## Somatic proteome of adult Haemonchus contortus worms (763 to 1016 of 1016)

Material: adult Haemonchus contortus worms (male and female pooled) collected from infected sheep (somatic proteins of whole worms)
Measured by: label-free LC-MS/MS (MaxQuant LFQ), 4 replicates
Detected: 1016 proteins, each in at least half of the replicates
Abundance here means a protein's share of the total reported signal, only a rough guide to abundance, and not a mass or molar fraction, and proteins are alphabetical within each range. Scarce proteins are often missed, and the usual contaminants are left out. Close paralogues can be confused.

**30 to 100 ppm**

| Gene or accession | Name |
| --- | --- |
| HCON_00000020 | protein product |
| HCON_00000260 | Dps protein domain containing protein |
| HCON_00000490 | THIF-type NAD FAD binding fold domain containing protein |
| HCON_00000790 | sperm protein domain containing protein |
| HCON_00000940 | protein product |
| HCON_00001980 | protein domain containing protein |
| HCON_00003690 | protein product |
| HCON_00005240 | protein product |
| HCON_00005410 | C1A domain containing protein |
| HCON_00005800 | C1A domain containing protein |
| HCON_00005910 | C1A domain containing protein |
| HCON_00006210 | C1A domain containing protein |
| HCON_00007290 | protein product |
| HCON_00008540 | shock protein Hsp20 domain containing protein |
| HCON_00008850 | protein sorting-associated protein domain containing protein |
| HCON_00008970 | protein product |
| HCON_00010160 | domain containing protein |
| HCON_00011090 | W05B5.1, isoform e |
| HCON_00011110 | 15 kDa excretory/secretory protein |
| HCON_00011480 | protein Lupus La and RNA recognition motif and RNA binding motif domain containing protein |
| HCON_00013240 | SH3 domain protein |
| HCON_00014285 | esterase domain containing protein |
| HCON_00014510 | domain containing protein |
| HCON_00014550 | finger domain containing protein |
| HCON_00014650 | initiation factor eIF3 subunit domain containing protein |
| HCON_00014940 | protein product |
| HCON_00015530 | domain containing protein |
| HCON_00016430 | protein product, partial |
| HCON_00017000 | transporter domain containing protein |
| HCON_00019460 | and NOSIC and Pre-mRNA processing ribonucleoprotein domain containing protein |
| HCON_00022270 | domain containing protein |
| HCON_00023220 | M41 and ATPase domain containing protein |
| HCON_00023370 | 7 protein domain containing protein |
| HCON_00024560 | 65 domain containing protein |
| HCON_00024650 | initiation factor IF6 domain containing protein |
| HCON_00025420 | and TIP49 domain containing protein |
| HCON_00025440 |  |
| HCON_00025500 | ion-channel ligand-binding and Neurotransmitter-gated ion-channel transmembrane region domain containing protein |
| HCON_00027380 | domain containing protein |
| HCON_00028830 | translation elongation factor EF1B and UBX domain containing protein |
| HCON_00029800 | synthetase and Threonyl alanyl tRNA synthetase and Phosphoesterase domain containing protein |
| HCON_00030080 | and Aminoacyl-tRNA synthetase and Anticodon-binding and Prolyl-tRNA synthetase domain containing protein |
| HCON_00030490 | finger and Transketolase domain containing protein |
| HCON_00031540 | domain containing protein |
| HCON_00032170 | domain containing protein |
| HCON_00033420 | protein product |
| HCON_00034120 | protein product |
| HCON_00034190 | protein product |
| HCON_00034370 | binding and Peptidase M10A M12B domain containing protein |
| HCON_00035660 | coatomer adaptor and Coatomer domain containing protein |
| HCON_00037600 | finger domain containing protein |
| HCON_00038320 | dehydrogenase reductase SDR domain containing protein |
| HCON_00039810 | component region PCI domain containing protein |
| HCON_00039860 | ear-binding coat-associated protein 1 NECAP-1 domain containing protein |
| HCON_00042360 | dehydrogenase domain containing protein |
| HCON_00042440 | protein product |
| HCON_00043000 | domain containing protein |
| HCON_00044850 | domain containing protein |
| HCON_00045040 | of unknown function DUF6 domain containing protein |
| HCON_00045270 | protein product |
| HCON_00045920 | lipoyl attachment and E3 binding and 2-oxoacid dehydrogenase acyltransferase domain containing protein |
| HCON_00046840 | interferon inducible lysosomal thiol reductase GILT domain containing protein |
| HCON_00046920 | repeat domain containing protein |
| HCON_00047370 | type B domain containing protein |
| HCON_00047900 | hypothetical protein CHP02464 domain containing protein |
| HCON_00049425 | oxidoreductase and Eukaryotic translation initiation factor 3 domain containing protein |
| HCON_00051060 | exonuclease phosphatase domain containing protein, partial |
| HCON_00052300 | hydrolase transferase domain containing protein |
| HCON_00053620 | S10 domain containing protein |
| HCON_00053800 | exonuclease phosphatase and Short-chain dehydrogenase reductase SDR and Sterol-binding domain containing protein |
| HCON_00056900 | peroxidase domain containing protein |
| HCON_00061325 | protein product |
| HCON_00062390 | protein product |
| HCON_00063175 | of unknown function DUF543 domain containing protein |
| HCON_00063580 | protein product |
| HCON_00064230 | leukemia factor 1-interacting protein domain containing protein, partial |
| HCON_00064370 | domain containing protein |
| HCON_00064460 | oxidase assembly domain containing protein |
| HCON_00067870 | 5-phosphate isomerase domain containing protein |
| HCON_00068170 | protein product |
| HCON_00068260 | domain containing protein |
| HCON_00068690 | protein CBG13227 |
| HCON_00069840 | phosphatase 2C domain containing protein |
| HCON_00069885 | oxidase and Apyrase domain containing protein |
| HCON_00071310 | domain containing protein |
| HCON_00072710 | and Aminoacyl-tRNA synthetase and Anticodon-binding domain containing protein |
| HCON_00072720 | substrate solute carrier domain containing protein |
| HCON_00074640 | and Transthyretin domain containing protein |
| HCON_00074900 | S-transferase domain containing protein |
| HCON_00076690 |  |
| HCON_00077145 | protein product |
| HCON_00077170 | domain containing protein |
| HCON_00079860 | protein product |
| HCON_00082850 | domain containing protein |
| HCON_00083120 | protein L7 L12 domain containing protein |
| HCON_00083290 | pyridine nucleotide-disulphide oxidoreductase and Electron transfer flavoprotein-ubiquinone oxidoreductase domain containing protein |
| HCON_00084470 | protein product |
| HCON_00085320 | peptidase 22 kDa subunit domain containing protein |
| HCON_00088150 | domain containing protein |
| HCON_00089710 | keto reductase domain containing protein |
| HCON_00090485 | M16 domain containing protein |
| HCON_00091060 | and Peptidase S16 and CS domain containing protein |
| HCON_00091140 | B domain containing protein |
| HCON_00091750 | domain containing protein |
| HCON_00093820 | recognition motif domain containing protein |
| HCON_00094130 | recognition motif domain containing protein |
| HCON_00094145 | protein product |
| HCON_00096060 | protein product |
| HCON_00096570 | synthetase domain containing protein |
| HCON_00096580 | purine kinase domain containing protein |
| HCON_00097515 | and Transketolase domain containing protein |
| HCON_00101060 | substrate solute carrier and Major facilitator superfamily MFS-1 and Band 7 protein domain containing protein |
| HCON_00101255 | protein product |
| HCON_00102030 | domain containing protein |
| HCON_00105150 | transferase and Bacterial transferase hexapeptide repeat domain containing protein |
| HCON_00105440 | protein product |
| HCON_00105790 | protease inhibitor |
| HCON_00105820 | inhibitor I4 domain containing protein |
| HCON_00106670 | finger domain containing protein |
| HCON_00108480 | dehydrogenase reductase SDR domain containing protein |
| HCON_00110610 | protein product |
| HCON_00112200 | uridylyltransferase domain containing protein |
| HCON_00112500 |  |
| HCON_00112730 | C and C2 calcium-dependent membrane targeting domain containing protein |
| HCON_00112760 | phosphate-dependent decarboxylase domain containing protein |
| HCON_00113610 | protein product |
| HCON_00115420 | isopropylmalate dehydrogenase domain containing protein |
| HCON_00116420 | 4-hydroxylase alpha-subunit and Tetratricopeptide TPR2 and Oxoglutarate iron-dependent oxygenase domain containing protein |
| HCON_00116440 | and Src homology-3 domain containing protein |
| HCON_00116480 | domain containing protein |
| HCON_00116870 | and Immunoglobulin I-set and Fibronectin domain containing protein |
| HCON_00117080 | domain containing protein |
| HCON_00117125 | S9 domain containing protein |
| HCON_00118140 | 1 domain containing protein |
| HCON_00118380 | synthetase and Glutamyl glutaminyl-tRNA synthetase domain containing protein |
| HCON_00118500 | protein domain containing protein |
| HCON_00118710 | phosphotyrosine-binding and Variant SH3 domain containing protein |
| HCON_00119170 | protein product |
| HCON_00119870 | repeat family protein |
| HCON_00121110 | UDP-glucosyltransferase domain containing protein |
| HCON_00121780 | protein product |
| HCON_00123490 | protein product |
| HCON_00123830 | protein product |
| HCON_00123890 | synthetase and tRNA-binding region domain containing protein |
| HCON_00127040 | core domain containing protein |
| HCON_00127540 | protein product |
| HCON_00130000 | protein product |
| HCON_00131540 | light chain domain containing protein |
| HCON_00131890 |  |
| HCON_00133200 | protein product |
| HCON_00133280 | iron-dependent oxygenase domain containing protein |
| HCON_00133995 | domain containing protein |
| HCON_00134830 | and SGS domain containing protein |
| HCON_00135220 | protein HCOI_00050600 |
| HCON_00137230 | protein product |
| HCON_00137480 | domain containing protein |
| HCON_00139960 | attachment protein domain containing protein |
| HCON_00140570 | [Haemonchus contortus] >gi |
| HCON_00142160 | synthesis factor and Translation elongation factor EFTu EF1A domain containing protein |
| HCON_00142350 | and NOSIC and Pre-mRNA processing ribonucleoprotein domain containing protein |
| HCON_00142520 | dehydrogenase and Acyl-CoA oxidase dehydrogenase domain containing protein |
| HCON_00144060 | glutaminase and Ankyrin domain containing protein |
| HCON_00147830 | cis-trans isomerase domain containing protein |
| HCON_00150340 | and Glutaredoxin domain containing protein |
| HCON_00150530 |  |
| HCON_00150945 | protein product |
| HCON_00151550 | central and Pleckstrin homology domain containing protein |
| HCON_00152370 | repeat and Immunoglobulin I-set and Haem peroxidase domain containing protein |
| HCON_00152640 | protein CBG13219 |
| HCON_00154670 | 1 and eRF1 2 and eRF1 3 domain containing protein |
| HCON_00155130 | kinase D1044.1 domain containing protein |
| HCON_00157190 | domain containing protein |
| HCON_00157230 | proteoglycan 3 |
| HCON_00158250 | type 11 domain containing protein |
| HCON_00158410 | protein product |
| HCON_00158500 | hydrolase and Alpha beta hydrolase fold-1 domain containing protein |
| HCON_00159120 | domain containing protein |
| HCON_00159230 | protein product |
| HCON_00159720 | and TATA-binding protein interacting (TIP20) domain containing protein |
| HCON_00161280 | protein product |
| HCON_00161380 | protein product |
| HCON_00162540 | dehydrogenase GroES and Alcohol dehydrogenase domain containing protein |
| HCON_00163300 |  |
| HCON_00164985 | protein product |
| HCON_00166160 | domain containing protein |
| HCON_00166220 | domain-containing protein 1 |
| HCON_00166350 | kinase domain containing protein |
| HCON_00184880 | protein, variant |
| HCON_00185030 | protein product |
| HCON_00185730 | protein product |
| HCON_00187510 | domain containing protein |
| HCON_00188210 |  |
| HCON_00189930 | protein product |
| HCON_00189970 | and GAT domain containing protein |
| HCON_00191410 |  |
| HCON_00191600 | protein family domain containing protein |
| HCON_00193820 | C1A domain containing protein |
| HCON_00193840 | C1A domain containing protein |

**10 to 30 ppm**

| Gene or accession | Protein name |
| --- | --- |
| HCON_00001260 | domain containing protein |
| HCON_00006130 | C1A domain containing protein |
| HCON_00011390 | kinase domain containing protein |
| HCON_00014730 | protein product |
| HCON_00015440 | beta hydrolase fold-1 domain containing protein |
| HCON_00022430 | domain containing protein |
| HCON_00023080 | protein product |
| HCON_00032100 | GDP-mannose dehydrogenase domain containing protein |
| HCON_00032880 | threonine protein kinase-related and Glycine cleavage T-protein domain containing protein |
| HCON_00036440 | catabolism dioxygenase TauD TfdA domain containing protein |
| HCON_00036810 | protein product |
| HCON_00037040 | protein product |
| HCON_00037470 | iron-dependent oxygenase domain containing protein |
| HCON_00042190 | THIF-type NAD FAD binding fold and Ubiquitin-activating enzyme repeat domain containing protein |
| HCON_00043610 | protein product |
| HCON_00046800 | protein product |
| HCON_00048410 | protein product, partial |
| HCON_00055850 | domain containing protein |
| HCON_00063310 | protein product |
| HCON_00067570 | recognition motif domain containing protein |
| HCON_00068310 | protein product |
| HCON_00077570 | COQ5 methyltransferase and ApaG domain containing protein |
| HCON_00082490 | facilitator superfamily MFS-1 domain containing protein |
| HCON_00084540 | protein product |
| HCON_00085820 | isomerase domain containing protein |
| HCON_00086310 | protein product |
| HCON_00086940 | 3 complex domain containing protein |
| HCON_00094190 | protein product, partial |
| HCON_00101150 | amidotransferase and Sugar isomerase (SIS) domain containing protein |
| HCON_00101470 |  |
| HCON_00104580 | protein CBG19981 |
| HCON_00104750 | fusion degradation protein UFD1 domain containing protein |
| HCON_00106520 | and Aminoacyl-tRNA synthetase and Anticodon-binding domain containing protein |
| HCON_00111120 | carboxyl-terminal hydrolase and Peptidase C19 domain containing protein |
| HCON_00111820 | synthetase and AIR synthase related protein and Formyl transferase domain containing protein |
| HCON_00117340 | sperm protein domain containing protein |
| HCON_00120390 | sperm protein domain containing protein |
| HCON_00122680 | protein CBG03167 |
| HCON_00122840 | recognition motif domain containing protein |
| HCON_00127680 | UDP-glucosyltransferase domain containing protein |
| HCON_00133450 | protein product |
| HCON_00134630 | protein product |
| HCON_00146180 | and PDZ and Src homology-3 and Guanylate kinase and Guanylate kinase-associated domain containing protein |
| HCON_00150860 | protein product |
| HCON_00153360 | protein product |
| HCON_00162100 | actin domain containing protein |
| HCON_00185570 | thioester hydrolase bile acid-CoA amino acid N-acetyltransferase and BAAT Acyl-CoA thioester hydrolase C-terminal domain containing protein |
| HCON_00186780 | protein product |
| HCON_00190190 | protein product |
| HCON_00194040 | repeat and Ubiquitin domain containing protein |

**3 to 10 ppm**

| Gene or accession | Name |
| --- | --- |
| HCON_00001510 | protein product |
| HCON_00004450 | protein product, partial |
| HCON_00030260 | Dicer protein and Stem cell self-renewal protein Piwi domain containing protein |
| HCON_00054230 | protein product |
| HCON_00087670 | head and IQ calmodulin-binding region and Myosin tail 2 domain containing protein |
| HCON_00129490 | keto reductase domain containing protein |